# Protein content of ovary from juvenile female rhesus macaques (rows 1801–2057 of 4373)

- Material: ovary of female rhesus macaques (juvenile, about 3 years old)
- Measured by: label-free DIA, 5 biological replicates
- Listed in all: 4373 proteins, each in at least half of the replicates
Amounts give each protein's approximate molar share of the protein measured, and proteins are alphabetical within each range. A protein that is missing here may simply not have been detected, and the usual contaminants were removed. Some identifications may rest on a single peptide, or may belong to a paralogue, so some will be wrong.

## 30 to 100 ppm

| id | name |
| --- | --- |
| A0A1D5Q284 |  |
| A0A1D5Q2E5 |  |
| A0A1D5Q3W5 |  |
| A0A1D5Q6R0 |  |
| A0A1D5Q742 |  |
| A0A1D5Q7D1 |  |
| A0A1D5QA61 |  |
| A0A1D5QBP0 |  |
| A0A1D5QBS2 |  |
| A0A1D5QC65 |  |
| A0A1D5QCP1 |  |
| A0A1D5QDB1 |  |
| A0A1D5QGA5 |  |
| A0A1D5QQL7 |  |
| A0A1D5QQR2 |  |
| A0A1D5QR02 |  |
| A0A1D5QSQ9 |  |
| A0A1D5QY25 |  |
| A0A1D5QZ54 | CCHC-type domain-containing protein |
| A0A1D5R0R4 |  |
| A0A1D5R3Q2 |  |
| A0A1D5R4B0 |  |
| A0A1D5R6B2 |  |
| A0A1D5R7H0 |  |
| A0A1D5R913 |  |
| A0A1D5RB13 |  |
| A0A1D5RC58 |  |
| A0A1D5RCC5 |  |
| A0A1D5RD80 |  |
| A0A1D5RDC1 |  |
| A0A1D5RJA5 |  |
| ABHD16A | Phosphatidylserine lipase ABHD16A |
| ABRAXAS2 | Abraxas 2, BRISC complex subunit |
| ACAT2 | Acetyl-CoA acetyltransferase 2 |
| ACTR8 | Actin-related protein 8 |
| ADISSP | Adipose-secreted signaling protein |
| AIMP2 | Aminoacyl tRNA synthase complex-interacting multifunctional protein 2 |
| ALDH3A1 | Aldehyde dehydrogenase |
| ALDH3A2 | Aldehyde dehydrogenase |
| AP1M1 | AP-1 complex subunit mu-1 |
| ARL8B | ADP-ribosylation factor-like protein 8B |
| ARPIN | Arpin |
| ASAH1 | Acid ceramidase |
| ATP5PF | ATP synthase peripheral stalk subunit F6, mitochondrial |
| ATP6V1A | V-type proton ATPase catalytic subunit A |
| AZGP1 | Zinc-alpha-2-glycoprotein |
| BCAS2 | Pre-mRNA-splicing factor SPF27 |
| C14orf101 | Transmembrane protein 260 |
| C1QTNF5 | Complement C1q tumor necrosis factor-related protein 5 |
| C5 | Complement C5 |
| C6 | Complement component C6 |
| CAD | Carbamoyl-phosphate synthetase 2, aspartate transcarbamylase, and dihydroorotase |
| CAMK2G | calcium/calmodulin-dependent protein kinase |
| CDA | Cytidine deaminase |
| CHMP4A | Transmembrane 9 superfamily member |
| COPS6 | COP9 signalosome complex subunit 6 |
| CPNE5 | Copine-5 |
| CREB1 | cAMP responsive element binding protein 1 |
| CSRP2 | Cysteine and glycine-rich protein 2 |
| DCTN1 | Dynactin subunit 1 |
| DHRS1 | Dehydrogenase/reductase SDR family member 1 |
| DNAJC9 | DnaJ homolog subfamily C member 9 |
| DPY19L1 | Dpy-19 like C-mannosyltransferase 1 |
| DRG1 | Developmentally regulated GTP binding protein 1 |
| DTD2 | D-aminoacyl-tRNA deacylase 2 |
| ECI2 | Delta(3)-Delta(2)-enoyl-CoA isomerase |
| EGK_00174 | DnaJ homolog subfamily C member 11 |
| EGK_00555 | ADP-ribosylhydrolase ARH3 |
| EGK_00864 | Hyaluronan/mRNA-binding protein domain-containing protein |
| EGK_02851 | Ig-like domain-containing protein |
| EGK_03108 | NADH dehydrogenase [ubiquinone] 1 alpha subcomplex subunit 6 |
| EGK_04544 | Peptidyl-prolyl cis-trans isomerase |
| EGK_06629 | Nuclear pore complex protein Nup98-Nup96 |
| EGK_07544 | Reversion-inducing cysteine-rich protein with Kazal motifs |
| EGK_08060 | Mitochondrial 2-oxoglutarate/malate carrier protein |
| EGK_08523 | Medium-chain acyl-CoA ligase ACSF2, mitochondrial |
| EGK_11165 | SCAN box domain-containing protein |
| EGK_11301 | N-alpha-acetyltransferase 50 |
| EGK_16310 | Tubulin beta chain |
| EGK_18575 | Eukaryotic translation initiation factor 5 |
| EGK_18912 | DNA-dependent protein kinase catalytic subunit |
| EGK_19693 | Mannose-binding protein C |
| EGK_19911 | Retinol-binding protein 4 |
| EIF2S2 | Eukaryotic translation initiation factor 2 subunit 2 |
| EIF3D | Eukaryotic translation initiation factor 3 subunit D |
| ENAH | Protein enabled homolog |
| ENDOD1 | Endonuclease domain containing 1 |
| EPB41L3 | Erythrocyte membrane protein band 4.1 like 3 |
| EPHX2 | Bifunctional epoxide hydrolase 2 |
| ERGIC1 | Endoplasmic reticulum-Golgi intermediate compartment protein |
| F6TVW3 |  |
| F6TZC2 |  |
| F6W0R2 |  |
| F6W1J6 |  |
| F6W8T6 |  |
| F6Y5F5 |  |
| F6YNS3 |  |
| F7ALL1 |  |
| F7BA16 |  |
| F7DCY3 |  |
| F7G8J6 |  |
| F7H5B5 |  |
| F7HJF7 |  |
| FAH | Fumarylacetoacetase |
| FAM98A | Family with sequence similarity 98 member A |
| FBP1 | Fructose-1,6-bisphosphatase 1 |
| FOXK1 | Forkhead box protein K1 |
| G7NR15 |  |
| GFPT1 | Glutamine--fructose-6-phosphate aminotransferase [isomerizing] 1 |
| GFUS | GDP-L-fucose synthase |
| GNPDA1 | Glucosamine-6-phosphate isomerase |
| GOLM1 | Golgi membrane protein 1 |
| GON7 | GON7 subunit of KEOPS complex |
| GSPT1 | G1 to S phase transition 1 |
| H9FN79 |  |
| HACD3 | Very-long-chain (3R)-3-hydroxyacyl-CoA dehydratase |
| HSD17B4 | Peroxisomal multifunctional enzyme type 2 |
| IGF2BP3 | Insulin like growth factor 2 mRNA binding protein 3 |
| KRTCAP2 | Dolichyl-diphosphooligosaccharide--protein glycosyltransferase subunit KCP2 |
| LANCL2 | LanC-like protein 2 |
| LETM1 | Mitochondrial proton/calcium exchanger protein |
| LIPA | Lipase |
| LLGL1 | LLGL scribble cell polarity complex component 1 |
| LNPK | Endoplasmic reticulum junction formation protein lunapark |
| LOC714226 | Uncharacterized protein |
| LRRN4CL | LRRN4 C-terminal like |
| LZIC | Protein LZIC |
| MAP3K5 | mitogen-activated protein kinase kinase kinase |
| MAT2B | Methionine adenosyltransferase 2 subunit beta |
| MAVS | Mitochondrial antiviral-signaling protein |
| MCU | Calcium uniporter protein |
| ME1 | Malic enzyme |
| ME2 | Malic enzyme |
| MED17 | Mediator of RNA polymerase II transcription subunit 17 |
| MOCS2 | Molybdopterin synthase sulfur carrier subunit |
| MRPL45 | Large ribosomal subunit protein mL45 |
| MRPS36 | 28S ribosomal protein S36, mitochondrial |
| MSI2 | Musashi RNA binding protein 2 |
| MTMR2 | Phosphatidylinositol-3,5-bisphosphate 3-phosphatase MTMR2 |
| NAE1 | NEDD8-activating enzyme E1 regulatory subunit |
| NDUFA10 | NADH dehydrogenase [ubiquinone] 1 alpha subcomplex subunit 10, mitochondrial |
| NDUFB8 | NADH dehydrogenase [ubiquinone] 1 beta subcomplex subunit 8, mitochondrial |
| NECAP2 | NECAP endocytosis associated 2 |
| NLRP5 | NLR family pyrin domain containing 5 |
| NR2F2 | Nuclear receptor subfamily 2 group F member 2 |
| NRF1 | Nuclear respiratory factor 1 |
| NT5C | 5'(3')-deoxyribonucleotidase, cytosolic type |
| NUDT5 | ADP-sugar pyrophosphatase |
| OAS1 | 2'-5' oligoadenylate synthase |
| PDXDC1 | Pyridoxal-dependent decarboxylase domain-containing protein 1 |
| PER1 | Period circadian regulator 1 |
| PFKP | ATP-dependent 6-phosphofructokinase |
| PLPP3 | Phospholipid phosphatase 3 |
| PLXNB2 | Plexin-B2 |
| PNN | Pinin |
| POLR2M | DNA-directed RNA polymerase II subunit GRINL1A |
| PRKAR1A | cAMP-dependent protein kinase type I-alpha regulatory subunit |
| PSME2 | Proteasome activator complex subunit 2 |
| PSMF1 | Proteasome inhibitor PI31 subunit |
| PTPN23 | Tyrosine-protein phosphatase non-receptor type 23 |
| QARS1 | Glutamine--tRNA ligase |
| RAB23 | Ras-related protein Rab-23 |
| RALA | small monomeric GTPase |
| RAVER1 | Ribonucleoprotein PTB-binding 1 |
| RBFOX2 | RNA binding protein fox-1 homolog 2 |
| RBM22 | Pre-mRNA-splicing factor RBM22 |
| RBMS1 | RNA binding motif single stranded interacting protein 1 |
| RECQL | ATP-dependent DNA helicase |
| RUFY1 | RUN and FYVE domain-containing protein 1 |
| SAMM50 | SAMM50 sorting and assembly machinery component |
| SAT2 | Spermidine/spermine N1-acetyltransferase family member 2 |
| SCFD1 | Sec1 family domain-containing protein 1 |
| SCO1 | Protein SCO1 homolog, mitochondrial |
| SEPTIN10 | Septin 10 |
| SHFL | Shiftless antiviral inhibitor of ribosomal frameshifting |
| SLC44A2 | Choline transporter-like protein |
| SMARCC2 | SWI/SNF complex subunit SMARCC2 isoform b |
| SMARCE1 | SWI/SNF-related matrix-associated actin-dependent regulator of chromatin subfamily E member 1 |
| SNRNP40 | U5 small nuclear ribonucleoprotein 40 kDa protein |
| SNRPE | Small nuclear ribonucleoprotein E |
| SNW1 | SNW domain-containing protein 1 |
| STAT3 | Signal transducer and activator of transcription |
| SUN2 | SUN domain-containing protein 2 isoform b |
| THOP1 | Thimet oligopeptidase |
| THUMPD1 | THUMP domain-containing protein 1 |
| TOP2B | DNA topoisomerase 2 |
| TRAPPC3 | Trafficking protein particle complex subunit |
| TRIOBP | TRIO and F-actin binding protein |
| TSC22D4 | TSC22 domain family member 4 |
| TSPAN9 | Tetraspanin-9 |
| TWF1 | Twinfilin-1 |
| UBE2D1 | CDGSH iron-sulfur domain-containing protein 1 |
| UBE2L6 | E2 ubiquitin-conjugating enzyme |
| UBE2Z | Ubiquitin-conjugating enzyme E2 Z |
| UMPS | Uridine 5'-monophosphate synthase |
| WDR43 | WD repeat-containing protein 43 |
| WFS1 | Wolframin |

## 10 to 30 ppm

| id | protein |
| --- | --- |
| A0A1D5Q263 |  |
| A0A1D5Q2L0 |  |
| A0A1D5Q8H0 |  |
| A0A1D5QMC0 |  |
| A0A1D5QMF5 |  |
| A0A1D5QS32 |  |
| A0A1D5QTJ0 |  |
| A0A1D5R3E6 |  |
| A0A1D5RCC9 |  |
| ACSS3 | Acyl-CoA synthetase short-chain family member 3, mitochondrial |
| AFDN | Afadin |
| AGRN | Agrin |
| AHNAK2 | Protein AHNAK2 |
| ANK2 | Ankyrin 2 |
| ARPP19 | cAMP-regulated phosphoprotein 19 |
| CCDC124 | Coiled-coil domain containing 124 |
| CCDC9 | Coiled-coil domain containing 9 |
| CD2BP2 | CD2 cytoplasmic tail binding protein 2 |
| CHMP2A | Charged multivesicular body protein 2A |
| CRYL1 | L-gulonate 3-dehydrogenase |
| DDX46 | Probable ATP-dependent RNA helicase DDX46 |
| DRG2 | Developmentally-regulated GTP-binding protein 2 |
| DTNA | Dystrobrevin |
| EFEMP2 | EGF-containing fibulin-like extracellular matrix protein 2 |
| EGK_00031 | Hepatocyte growth factor activator serine protease |
| EGK_06146 | Triokinase/FMN cyclase |
| EGK_10732 | Translocase of outer mitochondrial membrane 40 |
| EGK_12699 | Zinc finger protein 629 |
| EGK_20188 | Dihydropyrimidinase-related protein 4 |
| EIF1B | Eukaryotic Translation initiation factor 1B |
| EIF3K | Eukaryotic translation initiation factor 3 subunit K |
| F6W1Y8 |  |
| F7GXP6 |  |
| FAF2 | FAS-associated factor 2 |
| FCGRT | IgG receptor FcRn large subunit p51 |
| GIMAP4 | GTPase, IMAP family member 4 |
| H9H423 |  |
| HGS | Hepatocyte growth factor-regulated tyrosine kinase substrate |
| ILVBL | 2-hydroxyacyl-CoA lyase 2 |
| LOC106999718 | 40S ribosomal protein S26 |
| LOC702125 | AAA+ ATPase domain-containing protein |
| LOC711174 | Large ribosomal subunit protein eL21 |
| LPCAT3 | Lysophospholipid acyltransferase 5 |
| LRPAP1 | LDL receptor related protein associated protein 1 |
| Mamu-A | MHC class I antigen |
| MED8 | Mediator of RNA polymerase II transcription subunit 8 |
| MFN1 | Mitofusin 1 |
| MGP | Matrix Gla protein |
| NCKAP1 | Nck-associated protein 1 |
| PALS2 | MAGUK p55 subfamily member 6 |
| PHPT1 | 14 kDa phosphohistidine phosphatase |
| PLAA | Phospholipase A-2-activating protein |
| RAB4A | Ras-related protein Rab-4 |
| RBM25 | RNA-binding protein 25 |
| TCOF1 | Treacle ribosome biosis factor 1 |
| TOLLIP | Toll-interacting protein |
| UBFD1 | Ubiquitin domain-containing protein UBFD1 |
| UFL1 | E3 UFM1-protein ligase 1 |
| UGGT1 | UDP-glucose ceramide glucosyltransferase-like 1 |
| XPOT | Exportin-T |